**SZE1, Serine/threonine-protein kinase SZE1, Arabidopsis thaliana**

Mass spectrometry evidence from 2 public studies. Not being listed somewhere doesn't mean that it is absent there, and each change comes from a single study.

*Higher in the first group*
leaves of 28-day-old Arabidopsis thaliana plants; pNHP1 line vs wild type: quantified only in pNHP1 (n=3)
leaves of 28-day-old Arabidopsis thaliana plants; pNHP2 line vs wild type: quantified only in pNHP2 (n=3)

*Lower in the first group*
roots of 11-day-old Arabidopsis thaliana seedlings; 10 mM KNO3 vs 1 mM KNO3, in anac mutant: 170-fold (n=3)